**SPCS2 (Signal peptidase complex subunit 2) in Homo sapiens (entries 1 to 266 of 1065)**

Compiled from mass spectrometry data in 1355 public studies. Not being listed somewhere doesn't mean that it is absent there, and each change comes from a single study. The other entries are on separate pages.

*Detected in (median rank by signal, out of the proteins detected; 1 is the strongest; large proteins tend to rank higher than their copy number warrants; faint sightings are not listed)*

  PEO1 cells  no. 110 of 6300 (1 study)
  OV231 cells  no. 140 of 7200 (1 study)
  CD4+ CAR-T cells  no. 240 of 5100 (1 study)
  pelvis bone marrow  no. 290 of 5500 (1 study)
  iPSC-derived cardioids  no. 280 of 4600 (1 study)
  bone marrow plasma cells  no. 320 of 4900 (2 studies, 53 to 580)
  exocrine pancreas  no. 370 of 5800 (2 studies, 350 to 380)
  HMy2.C1R cells  no. 430 of 7700 (1 study)
  limbal epithelial stem cells  no. 320 of 4100 (1 study)
  OV81.2 cells  no. 430 of 7200 (1 study)
  CD8+ CAR-T cells  no. 420 of 6400 (1 study)
  vertebra bone marrow  no. 410 of 5400 (1 study)
  bile duct  no. 380 of 4600 (1 study)
  valve interstitial cells  no. 510 of 7600 (1 study)
  AMO-1 cells  no. 450 of 5300 (1 study)
  RH36 cells  no. 420 of 4300 (1 study)
  induced hepatocytes  no. 500 of 5900 (1 study)
  LM3 cells  no. 480 of 5300 (1 study)
  mature scar  no. 250 of 1400 (1 study)
  H441 cells  no. 580 of 7600 (3 studies, 390 to 1200)
  OVCAR-3 cells  no. 620 of 8700 (2 studies, 190 to 1100)
  Calu-3 cells  no. 580 of 7400 (2 studies, 310 to 850)
  patient-derived tumoroids  no. 560 of 6600 (1 study)
  bone marrow stromal stem cells  no. 420 of 3700 (1 study)
  pelvis  no. 510 of 5400 (1 study)
  brain organoids (Homo sapiens with Oropouche virus)  no. 510 of 5200 (1 study)
  MEG-01 cells  no. 620 of 7300 (2 studies, 320 to 920)
  pancreas  no. 430 of 3600 (6 studies, 160 to 1300)
  SaOS-2 cells  no. 620 of 7000 (1 study)
  CD8+ T cell clones  no. 400 of 2800 (1 study)
  proximal tubular epithelial cells  no. 600 of 6400 (1 study)
  Huh7 cells  no. 630 of 7000 (12 studies, middle half 580 to 1000)
  MM.1S cells  no. 570 of 5600 (8 studies, middle half 440 to 1500)
  293T cells (Homo sapiens with Severe acute respiratory syndrome coronavirus 2)  no. 660 of 7600 (1 study)
  microglia  no. 650 of 7200 (1 study)
  RC-K8 cells  no. 680 of 7800 (1 study)
  iPSC-derived endothelial cells  no. 640 of 6700 (1 study)
  gastric tumor tissue immune cells  no. 320 of 1600 (1 study)
  NCI-H929 cells  no. 740 of 8500 (1 study)
  2-cell embryo  no. 620 of 6100 (1 study)
  HSMM-C3 cells  no. 520 of 4100 (1 study)
  amniotic fluid cells  no. 420 of 2700 (1 study)
  T-ALL cells  no. 590 of 4800 (2 studies)
  dermal fibroblasts  no. 630 of 5300 (10 studies, middle half 530 to 1100)
  osteoblasts  no. 720 of 7100 (1 study)
  SW1463 cells  no. 800 of 8600 (1 study)
  cultured cancer cells  no. 800 of 8300 (1 study)
  liver spheroids  no. 530 of 3700 (2 studies, 410 to 650)
  skull bone marrow  no. 580 of 4300 (1 study)
  cytotrophoblast progenitor cells  no. 470 of 2900 (1 study)
  anterior lens capsule  no. 660 of 5500 (1 study)
  HFF-1 cells  no. 620 of 4700 (4 studies, 420 to 890)
  olfactory mucosa  no. 520 of 3300 (1 study)
  HFF-1 cells (Homo sapiens with Monkeypox virus)  no. 500 of 3000 (1 study)
  placental villi (Homo sapiens with Zika virus)  no. 520 of 3200 (1 study)
  SU.86.86 cells  no. 820 of 7900 (1 study)
  telencephalic organoids  no. 710 of 5900 (1 study)
  N/TERT-1 keratinocytes  no. 780 of 6900 (1 study)
  germinal vesicle oocytes  no. 730 of 6000 (1 study)
  astrocytes (Homo sapiens with Human immunodeficiency virus 1 with Severe acute respiratory syndrome coronavirus 2)  no. 700 of 5600 (1 study)
  rectal cancer  no. 600 of 4000 (1 study)
  astrocytes (Homo sapiens with Severe acute respiratory syndrome coronavirus 2)  no. 710 of 5600 (1 study)
  Calu-3 cells (Homo sapiens with Severe acute respiratory syndrome coronavirus 2)  no. 820 of 7400 (4 studies, 520 to 2300)
  SK-MEL-2 cells  no. 770 of 6600 (1 study)
  intermediate monocytes  no. 610 of 4100 (1 study)
  primary hepatocytes  no. 670 of 4900 (3 studies, 570 to 750)
  gastric tumor stroma  no. 380 of 1500 (1 study)
  neural stem cells  no. 880 of 8400 (2 studies, 850 to 920)
  NUGC-4 cells  no. 460 of 2300 (1 study)
  OE19 cells  no. 550 of 3200 (1 study)
  pericytes  no. 780 of 6500 (1 study)
  placental villi  no. 560 of 3200 (1 study)
  stem cell-derived islets  no. 670 of 4700 (1 study)
  MKN45 cells  no. 480 of 2400 (1 study)
  lung adenocarcinoma cells  no. 840 of 7100 (2 studies, 720 to 950)
  hepatic stellate cells  no. 800 of 6400 (1 study)
  differentiated neural progenitor cells  no. 770 of 5900 (1 study)
  osteosarcoma cells  no. 850 of 7100 (1 study)
  NCI-H660 cells  no. 980 of 9500 (1 study)
  bone marrow mesenchymal stem cells  no. 640 of 4000 (3 studies, 640 to 930)
  TT cells  no. 930 of 8100 (1 study)
  NCI-H23 cells  no. 760 of 5400 (2 studies, 600 to 920)
  RD cells  no. 910 of 7700 (2 studies, 560 to 1300)
  kidney tubular epithelial cells  no. 1000 of 9200 (1 study)
  iPSC-derived cardiac cells  no. 860 of 6800 (1 study)
  22Rv1 cells  no. 750 of 5100 (8 studies, middle half 520 to 980)
  nasal mucosa  no. 520 of 2400 (2 studies, 510 to 530)
  articular chondrocytes  no. 910 of 7200 (1 study)
  HFF-1 cells (Homo sapiens with Human betaherpesvirus 5)  no. 760 of 5100 (1 study)
  iPSC-derived cardiomyocytes  no. 830 of 6000 (7 studies, 660 to 1700)
  gastric cancer cell lines  no. 930 of 7500 (1 study)
  OKF6/TERT1 cells  no. 690 of 4100 (1 study)
  OMM2.3 cells  no. 620 of 3300 (1 study)
  SEM cells  no. 970 of 8100 (1 study)
  Ishikawa cells  no. 790 of 5400 (2 studies, 520 to 1100)
  PSN1 cells  no. 1000 of 8900 (1 study)
  iPSC-derived midbrain dopaminergic neurons  no. 900 of 6800 (2 studies, 600 to 1200)
  neuroblastoma cells  no. 680 of 3800 (1 study)
  EGI-1 cells  no. 840 of 5800 (1 study)
  monocytes (Homo sapiens with Zika virus)  no. 590 of 2800 (1 study)
  HUVEC  no. 880 of 6300 (6 studies, 670 to 1500)
  astrocytes  no. 770 of 4800 (2 studies, 670 to 860)
  HEL cells  no. 820 of 5500 (1 study)
  HEK293A cells  no. 740 of 4400 (1 study)
  gingival fibroblasts (Homo sapiens with Human alphaherpesvirus 1)  no. 800 of 5200 (1 study)
  monocyte-derived macrophages  no. 730 of 4300 (9 studies, middle half 600 to 750)
  SK-MEL-147 cells  no. 1000 of 8000 (1 study)
  pluripotent stem cells  no. 840 of 5600 (1 study)
  Huh7 cells (Homo sapiens with MERS coronavirus)  no. 930 of 6900 (1 study)
  liver metastasis  no. 940 of 7000 (1 study)
  KM12 cells  no. 830 of 5500 (2 studies, 490 to 1200)
  LPS141 cells  no. 920 of 6600 (1 study)
  prostate cancer cells  no. 950 of 7100 (3 studies, 400 to 1100)
  lung alveoli  no. 470 of 1700 (1 study)
  hESC-derived organoids  no. 960 of 7200 (1 study)
  SCC-25 cells  no. 650 of 3300 (1 study)
  HepAD38 cells  no. 760 of 4400 (1 study)
  Huh7 cells (Homo sapiens with Dengue virus)  no. 490 of 1800 (1 study)
  transplanted colon organoids  no. 780 of 4700 (1 study)
  fibroblasts  no. 870 of 5700 (6 studies, 370 to 2600)
  iPSC-derived astrocytes  no. 960 of 6800 (4 studies, 660 to 2100)
  sperm  no. 670 of 3300 (8 studies, middle half 430 to 980)
  glioma stem cells  no. 980 of 7000 (3 studies, 510 to 1500)
  MV4-11 cells  no. 930 of 6300 (6 studies, 500 to 1900)
  pancreatic islets  no. 800 of 4700 (3 studies, 340 to 1400)
  EA.hy926 cells  no. 1000 of 7900 (2 studies, 740 to 1300)
  giant cell tumor of bone cells  no. 990 of 7000 (1 study)
  Huh7 cells (Homo sapiens with Severe acute respiratory syndrome coronavirus 2)  no. 900 of 5900 (2 studies, 480 to 1300)
  HAP1 cells  no. 990 of 7000 (12 studies, middle half 770 to 1600)
  retinal pigment epithelium  no. 1000 of 7100 (1 study)
  differentiated neurons  no. 670 of 3200 (1 study)
  WI-38 cells  no. 600 of 2500 (1 study)
  colon  no. 780 of 4300 (8 studies, middle half 710 to 1200)
  CuFi-5 cells  no. 720 of 3700 (1 study)
  LX-2 cells  no. 1000 of 7300 (2 studies)
  cardiac microtissue  no. 690 of 3300 (1 study)
  SF188 cells  no. 630 of 2800 (1 study)
  distal colon  no. 480 of 1600 (1 study)
  duodenum  no. 470 of 1500 (1 study)
  T cells  no. 790 of 4200 (6 studies, 470 to 1400)
  pericytes (Homo sapiens with Human immunodeficiency virus 1 with Severe acute respiratory syndrome coronavirus 2)  no. 980 of 6500 (1 study)
  neurons  no. 930 of 5800 (1 study)
  intestinal organoid monolayers (Homo sapiens with microbial community)  no. 970 of 6300 (1 study)
  Hs 578T cells  no. 930 of 5800 (1 study)
  SH-SY5Y cells  no. 1100 of 7300 (14 studies, middle half 820 to 1600)
  iPSC-derived astrocytes (Homo sapiens with JC polyomavirus)  no. 1100 of 7600 (1 study)
  bone marrow mesenchymal stromal cells  no. 860 of 4800 (2 studies, 660 to 1100)
  IMR-90 cells  no. 1100 of 7500 (1 study)
  CD4+CCR6+ T cells  no. 880 of 5000 (1 study)
  prostate tumor orthograft (Homo sapiens with Mus musculus)  no. 680 of 3000 (1 study)
  SGBS preadipocytes  no. 640 of 2600 (1 study)
  JHOC-5 cells  no. 1000 of 6900 (2 studies, 920 to 1200)
  skin fibroblasts  no. 800 of 4100 (9 studies, middle half 680 to 1000)
  AC16 cells  no. 1000 of 6500 (2 studies, 830 to 1200)
  midbrain organoids  no. 1000 of 6300 (1 study)
  A549-ACE2 cells (Homo sapiens with Severe acute respiratory syndrome coronavirus 2)  no. 960 of 5700 (3 studies, 790 to 1700)
  A2780 cells  no. 1100 of 7300 (3 studies, 880 to 3500)
  3D bone model  no. 740 of 3300 (1 study)
  pericytes (Homo sapiens with Severe acute respiratory syndrome coronavirus 2)  no. 1000 of 6500 (1 study)
  pancreatic β-like cell spheroids  no. 630 of 2400 (1 study)
  MDA-MB-435 cells  no. 580 of 2000 (1 study)
  H460 cells  no. 900 of 4800 (2 studies, 420 to 1400)
  stratum corneum  no. 780 of 3500 (1 study)
  RPMI-8226 cells  no. 920 of 4900 (3 studies, 300 to 1100)
  HaCaT cells (Homo sapiens with Human alphaherpesvirus 1)  no. 1000 of 5800 (1 study)
  KMS-34 cells  no. 900 of 4700 (1 study)
  hTERT-BJ-5ta fibroblasts  no. 640 of 2300 (1 study)
  iPSC-derived cortical neurons  no. 980 of 5500 (2 studies, 760 to 1200)
  SK-N-BE(2) cells  no. 1100 of 6600 (2 studies, 700 to 1500)
  metastatic pancreatic ductal adenocarcinoma tumor  no. 1100 of 7000 (1 study)
  MCF7 cells  no. 910 of 4600 (30 studies, middle half 680 to 1200)
  PeTa cells  no. 810 of 3700 (1 study)
  HPNE cells  no. 940 of 4900 (1 study)
  Merkel cell carcinoma xenograft tumor (Homo sapiens with Mus musculus)  no. 1400 of 11000 (1 study)
  Huh7 cells (Homo sapiens with Poliovirus)  no. 570 of 1800 (1 study)
  A549-ACE2 cells (Homo sapiens with Severe acute respiratory syndrome-related coronavirus)  no. 1000 of 5700 (1 study)
  A549 cells (Homo sapiens with Influenza A virus)  no. 1100 of 7100 (4 studies, 800 to 1400)
  meibomian gland carcinoma cells  no. 830 of 3800 (1 study)
  monocyte-derived mature dendritic cells (Homo sapiens with Human alphaherpesvirus 1)  no. 840 of 3900 (1 study)
  Huh7 xenograft tumor (Homo sapiens with Mus musculus)  no. 900 of 4400 (1 study)
  pancreatic tumor  no. 960 of 5100 (4 studies, 830 to 1200)
  trophectoderm-like cells  no. 1300 of 8600 (1 study)
  KYSE-270 cells  no. 1200 of 8300 (1 study)
  KBM-7 cells  no. 1200 of 7500 (1 study)
  ARPE-19 cells  no. 1100 of 6600 (2 studies)
  BLM cells  no. 1200 of 7700 (1 study)
  bone marrow  no. 850 of 3800 (2 studies, 830 to 870)
  BE(2)-C cells  no. 1000 of 5400 (2 studies, 380 to 1600)
  HepG2 cells  no. 1100 of 6000 (20 studies, middle half 840 to 1400)
  embryo  no. 480 of 1200 (1 study)
  ABC-1 cells  no. 800 of 3300 (1 study)
  dermal lymphatic endothelial cells  no. 940 of 4600 (1 study)
  cardiac fibroblasts  no. 780 of 3200 (2 studies, 610 to 950)
  AML cells  no. 1100 of 5800 (4 studies, 810 to 3100)
  mature monocyte-derived dendritic cells (Homo sapiens with human herpesvirus 1)  no. 850 of 3800 (1 study)
  THP-1 macrophages  no. 960 of 4800 (9 studies, middle half 750 to 1200)
  HL-60 cells  no. 1000 of 5400 (5 studies, 500 to 2500)
  proximal colon  no. 550 of 1600 (1 study)
  prostate cancer organoids  no. 1200 of 7100 (1 study)
  head and neck squamous cell carcinoma tumor  no. 1300 of 9200 (1 study)
  monocyte-derived mature dendritic cells (Homo sapiens with Human alphaherpesvirus 2)  no. 870 of 3900 (1 study)
  colon goblet cells  no. 1100 of 6800 (1 study)
  iPSC-derived neural cells  no. 1300 of 8300 (1 study)
  double-positive cells  no. 1100 of 5800 (1 study)
  acute myeloid leukemia cells  no. 920 of 4300 (1 study)
  neuroepithelial stem cells  no. 800 of 3200 (1 study)
  A549 cells  no. 1100 of 6300 (26 studies, middle half 970 to 1700)
  451Lu cells  no. 890 of 4000 (1 study)
  SK-N-BE(2)-C cells  no. 970 of 4700 (1 study)
  NCI-H1975 cells  no. 1300 of 7900 (1 study)
  bladder cancer cell lines  no. 990 of 4900 (1 study)
  MDA-MB-415 cells  no. 910 of 4000 (1 study)
  umbilical vein endothelial cells  no. 920 of 4100 (6 studies, 700 to 1800)
  LS1034 cells  no. 1300 of 7900 (1 study)
  293T cells  no. 1100 of 5400 (2 studies, 750 to 1400)
  SD-1 cells  no. 1100 of 5700 (1 study)
  brain endothelial cells  no. 1300 of 8500 (1 study)
  aortic smooth muscle cells  no. 1100 of 5300 (1 study)
  neural progenitor cells  no. 1200 of 6500 (4 studies, 740 to 1800)
  placenta barrier model  no. 1200 of 7000 (1 study)
  A375R cells  no. 1100 of 5600 (1 study)
  pheochromocytoma cells  no. 880 of 3600 (1 study)
  induced pluripotent stem cells  no. 1300 of 7300 (18 studies, middle half 760 to 1700)
  U1 cells (Homo sapiens with Human immunodeficiency virus 1)  no. 1200 of 6400 (1 study)
  HFFF-TERT fibroblasts (Homo sapiens with Human betaherpesvirus 5)  no. 1200 of 7000 (2 studies, 1000 to 1400)
  CD4+ T cells  no. 1100 of 5200 (4 studies, 400 to 2400)
  iPSC-derived neurons  no. 1200 of 6800 (6 studies, 540 to 2700)
  SW480 and SW620 cells  no. 900 of 3700 (1 study)
  keratinocytes  no. 950 of 4100 (6 studies, 380 to 2100)
  mature monocyte-derived dendritic cells (Homo sapiens with human herpesvirus 2)  no. 920 of 3800 (1 study)
  kidney endothelial cells  no. 1400 of 8500 (1 study)
  melanoma tumor  no. 780 of 2700 (1 study)
  endothelial cells  no. 770 of 2700 (2 studies, 350 to 1200)
  granulosa cells  no. 940 of 4000 (4 studies, 460 to 1100)
  macrophages  no. 900 of 3600 (2 studies, 600 to 1200)
  liver sinusoidal endothelial cells  no. 1200 of 6800 (1 study)
  monocyte-derived mature dendritic cells  no. 930 of 3900 (1 study)
  BJ-5ta cells  no. 1200 of 6400 (1 study)
  Hep3B2.1-7 cells  no. 1200 of 6600 (1 study)
  neutrophils  no. 810 of 2900 (5 studies, 240 to 1700)
  K562 cells  no. 1200 of 6100 (21 studies, middle half 890 to 1600)
  A549-ACE2 cells  no. 1100 of 5700 (3 studies, 710 to 1600)
  LP-1 cells  no. 1400 of 8100 (1 study)
  hepatocyte-like cells  no. 860 of 3300 (1 study)
  GP2d cells  no. 1200 of 6200 (1 study)
  VL-17A cells  no. 1200 of 6100 (1 study)
  WM239A cells  no. 1300 of 7200 (1 study)
  C3A cells  no. 890 of 3400 (1 study)
  MCF7-TR cells  no. 540 of 1300 (1 study)
  thoracic aorta  no. 1300 of 6800 (1 study)
  SK-MEL-28 cells  no. 1300 of 7000 (2 studies, 730 to 1800)
  NB4 cells  no. 1100 of 4900 (2 studies, 730 to 1400)
  iPSC-derived macrophages  no. 1000 of 4500 (4 studies, 840 to 2300)
  OPM-2 cells  no. 1400 of 8100 (1 study)
  A673 cells  no. 1200 of 5900 (2 studies, 660 to 1700)
  bronchial epithelial cells (Homo sapiens with Severe acute respiratory syndrome-related coronavirus)  no. 1100 of 5400 (1 study)
  B cells  no. 1000 of 4400 (2 studies)
  iPSC-derived myoblasts  no. 1200 of 5700 (1 study)
  ChiPS4 cells  no. 960 of 3900 (1 study)
  1321N1 cells  no. 1600 of 11000 (1 study)
  mature monocyte-derived dendritic cells  no. 960 of 3800 (1 study)
  C-28/I2 cells  no. 960 of 3800 (1 study)
  blood outgrowth endothelial cells  no. 1400 of 8300 (1 study)
  SW620 cells  no. 1300 of 6800 (3 studies, 1200 to 1600)
  aortic endothelial cells  no. 1200 of 6100 (2 studies, 850 to 1600)
  A431 cells  no. 1200 of 6200 (4 studies, 910 to 1500)